purE (N5-carboxyaminoimidazole ribonucleotide mutase) in Clostridioides difficile

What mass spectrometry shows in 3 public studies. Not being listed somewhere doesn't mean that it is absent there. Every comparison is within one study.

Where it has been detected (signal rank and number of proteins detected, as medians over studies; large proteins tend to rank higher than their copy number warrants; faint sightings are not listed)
cultured cells (Clostridioides difficile with Agathobacter rectalis) — #200 of 1700 (1 study)
cultured cells — #600 of 1600 (3 studies, 110 to 910)

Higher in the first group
Clostridioides difficile 630 grown anaerobically in mGAM medium; co-culture with Agathobacter rectalis vs mono-culture: 7.3-fold (n=4)